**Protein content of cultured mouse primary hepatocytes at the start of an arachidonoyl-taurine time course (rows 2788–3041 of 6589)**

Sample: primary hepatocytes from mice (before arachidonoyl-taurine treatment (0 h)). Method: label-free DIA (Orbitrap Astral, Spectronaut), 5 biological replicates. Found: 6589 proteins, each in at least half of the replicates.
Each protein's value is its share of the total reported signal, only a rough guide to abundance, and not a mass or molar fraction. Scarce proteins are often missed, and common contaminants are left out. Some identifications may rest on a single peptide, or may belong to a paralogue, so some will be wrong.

gene,description,abundance (ppm)
Cpsf3,Cleavage and polyadenylation specificity factor subunit 3,17
Abcf1,ATP-binding cassette sub-family F member 1,17
Wdfy1,WD repeat and FYVE domain-containing protein 1,17
Ckap4,Cytoskeleton-associated protein 4,17
Cope,Coatomer subunit epsilon,17
Alg8,"Dolichyl pyrophosphate Glc1Man9GlcNAc2 alpha-1,3-glucosyltransferase",17
Pds5b,Sister chromatid cohesion protein PDS5 homolog B,17
Naprt,Nicotinate phosphoribosyltransferase,17
Fabp4,"Fatty acid-binding protein, adipocyte",17
Gtpbp4,GTP-binding protein 4,17
Rbm42,RNA-binding protein 42,17
Pef1,Peflin,17
Ascc3,Activating signal cointegrator 1 complex subunit 3,17
Top1mt,"DNA topoisomerase I, mitochondrial",17
Shisa9,Protein shisa-9,17
Dap,Death-associated protein 1,17
Gde1,Glycerophosphodiester phosphodiesterase 1,17
Dynlrb1,Dynein light chain roadblock-type 1,17
Zc3h4,Zinc finger CCCH domain-containing protein 4,17
Igkc,Immunoglobulin kappa constant,17
Nmnat1,Nicotinamide/nicotinic acid mononucleotide adenylyltransferase 1,17
Hycc1,Hyccin,17
Cmtm4,CKLF-like MARVEL transmembrane domain-containing protein 4,17
Sdf4,45 kDa calcium-binding protein,17
Ube2g2,Ubiquitin-conjugating enzyme E2 G2,17
Eef1e1,Eukaryotic translation elongation factor 1 epsilon-1,17
Mepce,7SK snRNA methylphosphate capping enzyme,17
Plekha7,Pleckstrin homology domain-containing family A member 7,17
Sart3,"Spliceosome associated factor 3, U4/U6 recycling protein",17
Leo1,RNA polymerase-associated protein LEO1,17
Mios,GATOR2 complex protein MIOS,17
Bpnt2,"Golgi-resident adenosine 3',5'-bisphosphate 3'-phosphatase",17
Tra2a,Transformer-2 protein homolog alpha,17
Gpr107,Protein GPR107,17
Scaf4,SR-related and CTD-associated factor 4,17
Kpna1,Importin subunit alpha-5,17
Dmac2l,"ATP synthase subunit s, mitochondrial",17
Abhd4,(Lyso)-N-acylphosphatidylethanolamine lipase,17
Fars2,"Phenylalanine--tRNA ligase, mitochondrial",17
Nenf,Neudesin,17
Pawr,PRKC apoptosis WT1 regulator protein,17
Oxld1,Oxidoreductase-like domain-containing protein 1,17
Nufip2,FMR1-interacting protein NUFIP2,16
Selenos,Selenoprotein S,16
Phf3,PHD finger protein 3,16
Scly,Selenocysteine lyase,16
Gins2,DNA replication complex GINS protein PSF2,16
Pqbp1,Polyglutamine-binding protein 1,16
Dlg5,Disks large homolog 5,16
Mrpl34,Large ribosomal subunit protein bL34m,16
Stx5,Syntaxin-5,16
Yars1,"Tyrosine--tRNA ligase, cytoplasmic",16
Mfn2,Mitofusin-2,16
Tgtp2/Tgtp1,T-cell-specific guanine nucleotide triphosphate-binding protein 2,16
Scfd2,Sec1 family domain-containing protein 2,16
Vma22,Vacuolar ATPase assembly protein VMA22,16
Pacsin2,Protein kinase C and casein kinase substrate in neurons protein 2,16
Ylpm1,YLP motif-containing protein 1,16
Pik3c2a,Phosphatidylinositol 4-phosphate 3-kinase C2 domain-containing subunit alpha,16
Septin11,Septin-11,16
Cpne1,Copine-1,16
Rbm26,RNA-binding protein 26,16
Pcyt2,Ethanolamine-phosphate cytidylyltransferase,16
Mpp1,55 kDa erythrocyte membrane protein,16
Uqcc3,Ubiquinol-cytochrome-c reductase complex assembly factor 3,16
Erlin1,Erlin-1,16
Polr1d,DNA-directed RNA polymerases I and III subunit RPAC2,16
Gnai3,Guanine nucleotide-binding protein G(i) subunit alpha-3,16
Smarce1,SWI/SNF-related matrix-associated actin-dependent regulator of chromatin subfamily E member 1,16
Pum3,Pumilio homolog 3,16
Polr2l,"DNA-directed RNA polymerases I, II, and III subunit RPABC5",16
Morf4l2,Mortality factor 4-like protein 2,16
Thoc7,THO complex subunit 7 homolog,16
Oma1,"Metalloendopeptidase OMA1, mitochondrial",16
Rrs1,Ribosome biogenesis regulatory protein homolog,16
Usp14,Ubiquitin carboxyl-terminal hydrolase 14,16
Chchd1,Small ribosomal subunit protein mS37,16
Retreg3,Reticulophagy regulator 3,16
Gstm6,Glutathione S-transferase Mu 6,16
Kct2,Keratinocyte-associated transmembrane protein 2,16
Nif3l1,NIF3-like protein 1,16
Tmem70,"Transmembrane protein 70, mitochondrial",16
Nxt2,NTF2-related export protein 2,16
Ddx49,Probable ATP-dependent RNA helicase DDX49,16
Plpp3,Phospholipid phosphatase 3,16
Acsl3,Fatty acid CoA ligase Acsl3,16
Ndufaf5,"Arginine-hydroxylase NDUFAF5, mitochondrial",16
Usp10,Ubiquitin carboxyl-terminal hydrolase 10,16
Parl,"Presenilin-associated rhomboid-like protein, mitochondrial",16
Rbmx,"RNA-binding motif protein, X chromosome",16
Wdr83os,PAT complex subunit Asterix,16
Rnf2,E3 ubiquitin-protein ligase RING2,16
Eif2ak2,"Interferon-induced, double-stranded RNA-activated protein kinase",16
Cyp7a1,Cytochrome P450 7A1,16
Prpf31,U4/U6 small nuclear ribonucleoprotein Prp31,16
Erbin,Erbin,16
Coa5,Cytochrome c oxidase assembly factor 5,16
Pdlim7,PDZ and LIM domain protein 7,16
Tmf1,TATA element modulatory factor,16
Tox4,TOX high mobility group box family member 4,16
Metap2,Methionine aminopeptidase 2,16
Cyp2c38,Cytochrome P450 2C38,16
Spns1,Protein spinster homolog 1,16
Kynu,Kynureninase,16
Chid1,Chitinase domain-containing protein 1,16
Lrg1,Leucine-rich HEV glycoprotein,16
Usp5,Ubiquitin carboxyl-terminal hydrolase 5,16
Ifi47,GTP-binding protein,16
Hdac2,Histone deacetylase 2,16
Bcl7b,B-cell CLL/lymphoma 7 protein family member B,16
Serhl,Serine hydrolase-like protein,16
Itga3,Integrin alpha-3,16
Lmf2,Lipase maturation factor 2,16
Nfib,Nuclear factor 1 B-type,16
Psmd9,26S proteasome non-ATPase regulatory subunit 9,16
Krr1,KRR1 small subunit processome component homolog,16
Aifm2,Ferroptosis suppressor protein 1,16
Dnajc13,DnaJ heat shock protein family (Hsp40) member C13,16
Bckdk,Branched-chain alpha-ketoacid dehydrogenase kinase,16
Dpf2,Zinc finger protein ubi-d4,16
Smarca2,SWI/SNF-related matrix-associated actin-dependent regulator of chromatin subfamily A member 2,16
Rab24,Ras-related protein Rab-24,16
Znf622,Cytoplasmic 60S subunit biogenesis factor ZNF622,16
Lsm12,Protein LSM12,16
Gypc,Glycophorin-C,16
Aspg,60 kDa lysophospholipase,16
Qars1,Glutamine--tRNA ligase,16
Lgals8,Galectin-8,16
Sgsh,Heparan N-sulfatase,16
Kif13b,Kinesin family member 13B,15
Aaas,Aladin,15
Sumf1,Formylglycine-generating enzyme,15
Aldh16a1,Aldehyde dehydrogenase family 16 member A1,15
Sec23ip,SEC23-interacting protein,15
Hars2,"Histidine--tRNA ligase, mitochondrial",15
Ctbs,Di-N-acetylchitobiase,15
Nbas,Neuroblastoma amplified sequence,15
Exosc3,Exosome complex component RRP40,15
Itm2b,Integral membrane protein 2B,15
Fmc1,Protein FMC1 homolog,15
Adck5,Uncharacterized aarF domain-containing protein kinase 5,15
Brd4,Bromodomain-containing protein 4,15
Jchain,Immunoglobulin J chain,15
Cnpy4,Protein canopy homolog 4,15
Denr,Density-regulated protein,15
Vnn3,Vascular non-inflammatory molecule 3,15
Mrps24,Small ribosomal subunit protein uS3m,15
Imp3,U3 small nucleolar ribonucleoprotein protein IMP3,15
Tmem106b,Transmembrane protein 106B,15
Iws1,Protein IWS1 homolog,15
Pak2,Serine/threonine-protein kinase PAK 2,15
Rhbdd1,Rhomboid-related protein 4,15
Angptl6,Angiopoietin-related protein 6,15
Abce1,ATP-binding cassette sub-family E member 1,15
Cdc37,Hsp90 co-chaperone Cdc37,15
Nrn1,Neuritin,15
Abi1,Abl interactor 1,15
Gatc,"Glutamyl-tRNA(Gln) amidotransferase subunit C, mitochondrial",15
Rpl7l1,Large ribosomal subunit protein uL30-like 1,15
P10404,MLV-related proviral Env polyprotein,15
Isca1,"Iron-sulfur cluster assembly 1 homolog, mitochondrial",15
Alg9,"Alpha-1,2-mannosyltransferase ALG9",15
Ankfy1,Rabankyrin-5,15
Itsn1,Intersectin-1,15
Htt,Huntingtin,15
Dcxr,L-xylulose reductase,15
Rhbg,Ammonium transporter Rh type B,15
Hdhd2,Haloacid dehalogenase-like hydrolase domain-containing protein 2,15
Smim8,Small integral membrane protein 8,15
Ap3s1,AP-3 complex subunit sigma-1,15
Actr1a,Alpha-centractin,15
Notch2,Neurogenic locus notch homolog protein 2,15
Triap1,TP53-regulated inhibitor of apoptosis 1,15
Atpaf2,ATP synthase mitochondrial F1 complex assembly factor 2,15
Ppp4r3a,Serine/threonine-protein phosphatase 4 regulatory subunit 3A,15
Qrsl1,"Glutamyl-tRNA(Gln) amidotransferase subunit A, mitochondrial",15
Gch1,GTP cyclohydrolase 1,15
Rbms1,"RNA-binding motif, single-stranded-interacting protein 1",15
Akap12,A-kinase anchor protein 12,15
Gorasp1,Golgi reassembly-stacking protein 1,15
Nsd3,Histone-lysine N-methyltransferase NSD3,15
Adi1,Acireductone dioxygenase,15
Gpld1,Phosphatidylinositol-glycan-specific phospholipase D,15
Nedd8,Ubiquitin-like protein NEDD8,15
Edc4,Enhancer of mRNA-decapping protein 4,15
Gosr1,Golgi SNAP receptor complex member 1,15
Ctr9,RNA polymerase-associated protein CTR9 homolog,15
Cab39,Calcium-binding protein 39,15
Eif1,Eukaryotic translation initiation factor 1,15
Jtb,Protein JTB,15
Trir,Telomerase RNA component interacting RNase,15
Wdr46,WD repeat-containing protein 46,15
Lyrm2,LYR motif-containing protein 2,15
Cuta,Protein CutA,15
Rragc,Ras-related GTP-binding protein C,15
Itih2,Inter-alpha-trypsin inhibitor heavy chain H2,15
Pdzd11,PDZ domain-containing protein 11,15
Gbf1,Golgi-specific brefeldin A-resistance guanine nucleotide exchange factor 1,15
Nars2,Asparaginyl-tRNA synthetase,15
Pi4k2a,Phosphatidylinositol 4-kinase type 2-alpha,15
Tango2,Transport and Golgi organization 2 homolog,15
Tamm41,"Phosphatidate cytidylyltransferase, mitochondrial",15
Rab17,Ras-related protein Rab-17,15
Sap30bp,SAP30-binding protein,15
Nvl,Nuclear valosin-containing protein-like,15
Q91WE4,UPF0729 protein C18orf32 homolog,15
Tm9sf1,Transmembrane 9 superfamily member 1,15
Trim25,E3 ubiquitin/ISG15 ligase TRIM25,15
Abhd5,1-acylglycerol-3-phosphate O-acyltransferase ABHD5,15
Metap1,Methionine aminopeptidase 1,15
Fam210b,"Protein FAM210B, mitochondrial",15
Pwp2,Periodic tryptophan protein 2 homolog,15
Miga2,Mitoguardin 2,15
Parp14,Protein mono-ADP-ribosyltransferase PARP14,15
Praf2,PRA1 family protein 2,15
Mrpl33,Large ribosomal subunit protein bL33m,15
Hprt1,Hypoxanthine-guanine phosphoribosyltransferase,15
Snta1,Alpha-1-syntrophin,15
Gatad2a,Transcriptional repressor p66 alpha,14
Nfic,Nuclear factor 1 C-type,14
Lnpep,Leucyl-cystinyl aminopeptidase,14
Lipc,Hepatic triacylglycerol lipase,14
Ankle2,Ankyrin repeat and LEM domain-containing protein 2,14
Atp6v1h,V-type proton ATPase subunit H,14
Guf1,"Translation factor Guf1, mitochondrial",14
Bbox1,Gamma-butyrobetaine dioxygenase,14
Hnf4a,Hepatocyte nuclear factor 4-alpha,14
Fabp2,"Fatty acid-binding protein, intestinal",14
Arfgap2,ADP-ribosylation factor GTPase-activating protein 2,14
Usp19,Ubiquitin carboxyl-terminal hydrolase 19,14
Nifk,MKI67 FHA domain-interacting nucleolar phosphoprotein,14
Cideb,Lipid transferase CIDEB,14
Prep,Prolyl endopeptidase,14
Agps,"Alkyldihydroxyacetonephosphate synthase, peroxisomal",14
Palmd,Palmdelphin,14
Chmp2a,Charged multivesicular body protein 2a,14
Fkbp4,Peptidyl-prolyl cis-trans isomerase FKBP4,14
Nol11,Nucleolar protein 11,14
Scaf11,SR-related CTD-associated factor 11,14
Ank3,Ankyrin-3,14
Letmd1,LETM1 domain-containing protein 1,14
Atpaf1,ATP synthase mitochondrial F1 complex assembly factor 1,14
Fkbp3,Peptidyl-prolyl cis-trans isomerase FKBP3,14
Pigt,GPI-anchor transamidase component PIGT,14
Sbf1,Myotubularin-related protein 5,14
Coil,Coilin,14
Mad1l1,Mitotic spindle assembly checkpoint protein MAD1,14
Strbp,Spermatid perinuclear RNA-binding protein,14
Cdc40,Pre-mRNA-processing factor 17,14
Dipk2a,Divergent protein kinase domain 2A,14
Vamp7,Vesicle-associated membrane protein 7,14
Synm,Synemin,14
Sumo2,Small ubiquitin-related modifier 2,14
Slc31a1,High affinity copper uptake protein 1,14